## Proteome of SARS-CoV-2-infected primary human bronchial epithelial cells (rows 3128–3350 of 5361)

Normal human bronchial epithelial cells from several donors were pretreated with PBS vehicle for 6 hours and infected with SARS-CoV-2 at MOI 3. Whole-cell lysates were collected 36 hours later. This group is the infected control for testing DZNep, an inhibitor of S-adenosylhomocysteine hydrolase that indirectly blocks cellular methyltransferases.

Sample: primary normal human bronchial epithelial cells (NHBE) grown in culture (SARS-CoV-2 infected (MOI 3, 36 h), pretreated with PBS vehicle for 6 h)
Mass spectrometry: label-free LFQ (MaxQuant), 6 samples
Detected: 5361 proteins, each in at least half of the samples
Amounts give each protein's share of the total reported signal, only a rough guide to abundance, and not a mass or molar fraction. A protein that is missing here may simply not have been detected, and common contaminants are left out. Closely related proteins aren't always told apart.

rank	gene name	protein	amount (ppm)	detected in
3128	CD81	CD81 antigen	14	6/6
3129	ENY2	Transcription and mRNA export factor ENY2	14	6/6
3130	SMURF2	E3 ubiquitin-protein ligase SMURF2	14	6/6
3131	STX18	Syntaxin-18	14	6/6
3132	FST	Follistatin	14	6/6
3133	WDR12	Ribosome biogenesis protein WDR12	14	6/6
3134	PIEZO1	Piezo-type mechanosensitive ion channel component 1	14	6/6
3135	CTNNBL1	Beta-catenin-like protein 1	14	6/6
3136	GALNT1	Polypeptide N-acetylgalactosaminyltransferase 1	14	6/6
3137	POLDIP3	Polymerase delta-interacting protein 3	14	6/6
3138	DGKH	Diacylglycerol kinase eta	14	6/6
3139	NCSTN	Nicastrin	14	6/6
3140	RAB4A	Ras-related protein Rab-4A	14	6/6
3141	NDUFS4	NADH dehydrogenase [ubiquinone] iron-sulfur protein 4, mitochondrial	14	6/6
3142	MRPL24	Large ribosomal subunit protein uL24m	13	6/6
3143	LRCH4	Leucine-rich repeat and calponin homology domain-containing protein 4	13	6/6
3144	MCMBP	Mini-chromosome maintenance complex-binding protein	13	6/6
3145	FRMD8	FERM domain-containing protein 8	13	6/6
3146	SYNGR2	Synaptogyrin-2	13	6/6
3147	TFPI2	Tissue factor pathway inhibitor 2	13	6/6
3148	RBM17	Splicing factor 45	13	6/6
3149	AP2S1	AP-2 complex subunit sigma	13	6/6
3150	QRICH1	Transcriptional regulator QRICH1	13	6/6
3151	WDR6	tRNA (34-2'-O)-methyltransferase regulator WDR6	13	6/6
3152	NCS1	Neuronal calcium sensor 1	13	6/6
3153	GOLIM4	Golgi integral membrane protein 4	13	6/6
3154	DDX27	Probable ATP-dependent RNA helicase DDX27	13	6/6
3155	VIPAS39	Spermatogenesis-defective protein 39 homolog	13	6/6
3156	LPIN1	Phosphatidate phosphatase LPIN1	13	6/6
3157	INPPL1	Phosphatidylinositol 3,4,5-trisphosphate 5-phosphatase 2	13	6/6
3158	ENDOG	Endonuclease G, mitochondrial	13	6/6
3159	HRAS	GTPase HRas	13	6/6
3160	SSU72	RNA polymerase II subunit A C-terminal domain phosphatase SSU72	13	6/6
3161	PDS5B	Sister chromatid cohesion protein PDS5 homolog B	13	6/6
3162	ILKAP	Integrin-linked kinase-associated serine/threonine phosphatase 2C	13	6/6
3163	NFS1	Cysteine desulfurase	13	6/6
3164	VPS41	Vacuolar protein sorting-associated protein 41 homolog	13	6/6
3165	ERLIN1	Erlin-1	13	6/6
3166	DAAM1	Disheveled-associated activator of morphogenesis 1	13	6/6
3167	RALBP1	RalA-binding protein 1	13	6/6
3168	LIMD1	LIM domain-containing protein 1	13	6/6
3169	EPCAM	Epithelial cell adhesion molecule	13	6/6
3170	WDR13	WD repeat-containing protein 13	13	6/6
3171	ARMC10	Armadillo repeat-containing protein 10	13	6/6
3172	ATG3	Ubiquitin-like-conjugating enzyme ATG3	13	6/6
3173	CRLF3	Cytokine receptor-like factor 3	13	6/6
3174	EHHADH	Peroxisomal bifunctional enzyme	13	6/6
3175	SUPT6H	Transcription elongation factor SPT6	13	6/6
3176	MICAL3	[F-actin]-monooxygenase MICAL3	13	6/6
3177	VPS53	Vacuolar protein sorting-associated protein 53 homolog	13	6/6
3178	ARHGAP29	Rho GTPase-activating protein 29	13	6/6
3179	STK4	Serine/threonine-protein kinase 4	13	6/6
3180	H6PD	GDH/6PGL endoplasmic bifunctional protein	13	6/6
3181	CLIP2	CAP-Gly domain-containing linker protein 2	13	6/6
3182	GATAD2A	Transcriptional repressor p66-alpha	13	6/6
3183	ALS2CL	ALS2 C-terminal-like protein	13	6/6
3184	DMD	Dystrophin	13	6/6
3185	MSRA	Mitochondrial peptide methionine sulfoxide reductase	13	6/6
3186	PGM2L1	Glucose 1,6-bisphosphate synthase	13	6/6
3187	DHPS	Deoxyhypusine synthase	13	6/6
3188	NHSL1	NHS-like protein 1	13	6/6
3189	UXS1	UDP-glucuronic acid decarboxylase 1	13	6/6
3190	MRPS2	Small ribosomal subunit protein uS2m	13	6/6
3191	BRD4	Bromodomain-containing protein 4	13	6/6
3192	MRTFB	Myocardin-related transcription factor B	13	6/6
3193	SLC30A1	Proton-coupled zinc antiporter SLC30A1	13	6/6
3194	MRPL38	Large ribosomal subunit protein mL38	13	6/6
3195	MRPS27	Small ribosomal subunit protein mS27	13	6/6
3196	BIN3	Bridging integrator 3	13	6/6
3197	MSMO1	Methylsterol monooxygenase 1	13	6/6
3198	SPRYD7	SPRY domain-containing protein 7	13	6/6
3199	MARK1	Serine/threonine-protein kinase MARK1	13	6/6
3200	SLC7A5	Large neutral amino acids transporter small subunit 1	13	6/6
3201	MRPL27	Large ribosomal subunit protein bL27m	13	6/6
3202	JAGN1	Protein jagunal homolog 1	13	6/6
3203	MST1R	Macrophage-stimulating protein receptor	13	6/6
3204	DICER1	Endoribonuclease Dicer	13	6/6
3205	AAGAB	Alpha- and gamma-adaptin-binding protein p34	13	6/6
3206	KIF21A	Kinesin-like protein KIF21A	13	6/6
3207	CRYZL1	Quinone oxidoreductase-like protein 1	13	6/6
3208	FLOT2	Flotillin-2	13	6/6
3209	PACS1	Phosphofurin acidic cluster sorting protein 1	13	6/6
3210	NBEAL1	Neurobeachin-like protein 1	13	6/6
3211	MRPL49	Large ribosomal subunit protein mL49	13	6/6
3212	NGDN	Neuroguidin	13	6/6
3213	GLA	Alpha-galactosidase A	13	6/6
3214	KCMF1	E3 ubiquitin-protein ligase KCMF1	13	6/6
3215	SMYD5	Protein-lysine N-trimethyltransferase SMYD5	13	6/6
3216	TRA2A	Transformer-2 protein homolog alpha	13	6/6
3217	MFN2	Mitofusin-2	13	6/6
3218	LYN	Tyrosine-protein kinase Lyn	13	6/6
3219	ETFDH	Electron transfer flavoprotein-ubiquinone oxidoreductase, mitochondrial	13	6/6
3220	EXOSC4	Exosome complex component RRP41	13	6/6
3221	MRPL47	Large ribosomal subunit protein uL29m	13	6/6
3222	RASAL2	Ras GTPase-activating protein nGAP	12	6/6
3223	HMBS	Porphobilinogen deaminase	12	6/6
3224	ARHGAP8	Rho GTPase-activating protein 8	12	6/6
3225	BABAM1	BRISC and BRCA1-A complex member 1	12	6/6
3226	PRKAG1	5'-AMP-activated protein kinase subunit gamma-1	12	6/6
3227	CNPY3	Protein canopy homolog 3	12	6/6
3228	TCP11L1	T-complex protein 11-like protein 1	12	6/6
3229	EPN2	Epsin-2	12	6/6
3230	PI4KB	Phosphatidylinositol 4-kinase beta	12	6/6
3231	LSM1	U6 snRNA-associated Sm-like protein LSm1	12	6/6
3232	PYCR2	Pyrroline-5-carboxylate reductase 2	12	6/6
3233	PLD1	Phospholipase D1	12	6/6
3234	CPSF3	Cleavage and polyadenylation specificity factor subunit 3	12	6/6
3235	STAM2	Signal transducing adapter molecule 2	12	6/6
3236	PHF5A	PHD finger-like domain-containing protein 5A	12	6/6
3237	SSH1	Protein phosphatase Slingshot homolog 1	12	6/6
3238	PUM3	Pumilio homolog 3	12	6/6
3239	TRPM4	Transient receptor potential cation channel subfamily M member 4	12	6/6
3240	IGFBP3	Insulin-like growth factor-binding protein 3	12	6/6
3241	B4GALT1	Beta-1,4-galactosyltransferase 1	12	6/6
3242	METTL3	N(6)-adenosine-methyltransferase catalytic subunit METTL3	12	6/6
3243	EXOSC10	Exosome complex component 10	12	6/6
3244	YIF1A	Protein YIF1A	12	6/6
3245	MRPL40	Large ribosomal subunit protein mL40	12	6/6
3246	MTMR1	Phosphatidylinositol-3-phosphate phosphatase MTMR1	12	6/6
3247	RIPOR1	Rho family-interacting cell polarization regulator 1	12	6/6
3248	FLNC	Filamin-C	12	6/6
3249	N4BP1	NEDD4-binding protein 1	12	6/6
3250	PPP4R2	Serine/threonine-protein phosphatase 4 regulatory subunit 2	12	6/6
3251	DDX39A	ATP-dependent RNA helicase DDX39A	12	6/6
3252	CD274	Programmed cell death 1 ligand 1	12	6/6
3253	FADD	FAS-associated death domain protein	12	6/6
3254	WFS1	Wolframin	12	6/6
3255	CRYL1	Lambda-crystallin homolog	12	6/6
3256	SNX4	Sorting nexin-4	12	6/6
3257	UBLCP1	Ubiquitin-like domain-containing CTD phosphatase 1	12	6/6
3258	MUC4	Mucin-4	12	6/6
3259	PLA2G4A	Cytosolic phospholipase A2	12	6/6
3260	BACC1	BPTF-associated chromatin complex component 1	12	6/6
3261	FOCAD	Focadhesin	12	6/6
3262	XPO4	Exportin-4	12	6/6
3263	CCNT1	Cyclin-T1	12	6/6
3264	TRIP13	Pachytene checkpoint protein 2 homolog	12	6/6
3265	AEBP1	Adipocyte enhancer-binding protein 1	12	6/6
3266	RPUSD2	Pseudouridylate synthase RPUSD2	12	6/6
3267	FTSJ3	pre-rRNA 2'-O-ribose RNA methyltransferase FTSJ3	12	6/6
3268	ANKRD13A	Ankyrin repeat domain-containing protein 13A	12	6/6
3269	TMF1	TATA element modulatory factor	12	6/6
3270	ALG2	Alpha-1,3/1,6-mannosyltransferase ALG2	12	6/6
3271	SHMT1	Serine hydroxymethyltransferase, cytosolic	12	6/6
3272	OAS3	2'-5'-oligoadenylate synthase 3	12	6/6
3273	ZFYVE16	Zinc finger FYVE domain-containing protein 16	12	6/6
3274	PPAT	Amidophosphoribosyltransferase	12	6/6
3275	ELAC2	Zinc phosphodiesterase ELAC protein 2	12	6/6
3276	BET1	BET1 homolog	12	6/6
3277	ABLIM3	Actin-binding LIM protein 3	12	6/6
3278	SCARB1	Scavenger receptor class B member 1	12	6/6
3279	MPZL2	Myelin protein zero-like protein 2	12	6/6
3280	TMED1	Transmembrane emp24 domain-containing protein 1	12	6/6
3281	EPG5	Ectopic P granules protein 5 homolog	12	6/6
3282	TRIM56	E3 ubiquitin-protein ligase TRIM56	12	6/6
3283	JAK1	Tyrosine-protein kinase JAK1	12	6/6
3284	PPM1B	Protein phosphatase 1B	12	6/6
3285	RIOK3	Serine/threonine-protein kinase RIO3	12	6/6
3286	TAB1	TGF-beta-activated kinase 1 and MAP3K7-binding protein 1	12	6/6
3287	LBH	Protein LBH	12	6/6
3288	DHRSX	Polyprenol dehydrogenase	12	6/6
3289	SREK1	Splicing regulatory glutamine/lysine-rich protein 1	12	6/6
3290	INPP5F	Phosphatidylinositide phosphatase SAC2	12	6/6
3291	HDAC2	Histone deacetylase 2	12	6/6
3292	ARPIN	Arpin	12	6/6
3293	ARHGAP32	Rho GTPase-activating protein 32	12	6/6
3294	NUDT11	Diphosphoinositol polyphosphate phosphohydrolase 3-beta	12	6/6
3295	COX6C	Cytochrome c oxidase subunit 6C	12	6/6
3296	MDN1	Midasin	12	6/6
3297	GLRX5	Glutaredoxin-related protein 5, mitochondrial	12	6/6
3298	TLE3	Transducin-like enhancer protein 3	12	6/6
3299	LRRC57	Leucine-rich repeat-containing protein 57	12	6/6
3300	XDH	Xanthine dehydrogenase/oxidase	12	6/6
3301	SPARC	SPARC	12	6/6
3302	LARP4B	La-related protein 4B	12	6/6
3303	HTRA2	Serine protease HTRA2, mitochondrial	12	6/6
3304	SEPTIN5	Septin-5	12	6/6
3305	ATP6AP1	V-type proton ATPase subunit S1	12	6/6
3306	MRPL30	Large ribosomal subunit protein uL30m	11	6/6
3307	GTF3C5	General transcription factor 3C polypeptide 5	11	6/6
3308	ARL1	ADP-ribosylation factor-like protein 1	11	6/6
3309	UTP18	U3 small nucleolar RNA-associated protein 18 homolog	11	6/6
3310	CD68	Macrosialin	11	6/6
3311	DUOX1	Dual oxidase 1	11	6/6
3312	SNTB2	Beta-2-syntrophin	11	6/6
3313	RMC1	Regulator of MON1-CCZ1 complex	11	6/6
3314	TATDN1	Deoxyribonuclease TATDN1	11	6/6
3315	MRPS26	Small ribosomal subunit protein mS26	11	6/6
3316	MAP2K7	Dual specificity mitogen-activated protein kinase kinase 7	11	6/6
3317	LBR	Delta(14)-sterol reductase LBR	11	6/6
3318	TRAPPC1	Trafficking protein particle complex subunit 1	11	6/6
3319	ATXN10	Ataxin-10	11	6/6
3320	WWTR1	WW domain-containing transcription regulator protein 1	11	6/6
3321	GALK2	N-acetylgalactosamine kinase	11	6/6
3322	XYLB	Xylulose kinase	11	6/6
3323	ITPR2	Inositol 1,4,5-trisphosphate-gated calcium channel ITPR2	11	6/6
3324	CBX5	Chromobox protein homolog 5	11	6/6
3325	LPIN3	Phosphatidate phosphatase LPIN3	11	6/6
3326	DVL2	Segment polarity protein dishevelled homolog DVL-2	11	6/6
3327	ARGLU1	Arginine and glutamate-rich protein 1	11	6/6
3328	UBE2J1	Ubiquitin-conjugating enzyme E2 J1	11	6/6
3329	B4GALT4	Beta-1,4-galactosyltransferase 4	11	6/6
3330	TTC9C	Tetratricopeptide repeat protein 9C	11	6/6
3331	PLXNB1	Plexin-B1	11	6/6
3332	GGCT	Gamma-glutamylcyclotransferase	11	6/6
3333	AATF	Protein AATF	11	6/6
3334	RABGEF1	Rab5 GDP/GTP exchange factor	11	6/6
3335	AMPD2	AMP deaminase 2	11	6/6
3336	TXLNG	Gamma-taxilin	11	6/6
3337	PAPSS2	Bifunctional 3'-phosphoadenosine 5'-phosphosulfate synthase 2	11	6/6
3338	MRPS18A	Large ribosomal subunit protein mL66	11	6/6
3339	PTPRE	Receptor-type tyrosine-protein phosphatase epsilon	11	6/6
3340	CLCA2	Calcium-activated chloride channel regulator 2	11	6/6
3341	TIMMDC1	Complex I assembly factor TIMMDC1, mitochondrial	11	6/6
3342	KIF13A	Kinesin-like protein KIF13A	11	6/6
3343	UTP15	U3 small nucleolar RNA-associated protein 15 homolog	11	6/6
3344	NIFK	MKI67 FHA domain-interacting nucleolar phosphoprotein	11	6/6
3345	TMBIM6	Bax inhibitor 1	11	6/6
3346	SYNE1	Nesprin-1	11	6/6
3347	NDUFS5	NADH dehydrogenase [ubiquinone] iron-sulfur protein 5	11	6/6
3348	CHMP3	Charged multivesicular body protein 3	11	5/6
3349	IKBKB	Inhibitor of nuclear factor kappa-B kinase subunit beta	11	6/6
3350	STXBP5	Syntaxin-binding protein 5	11	6/6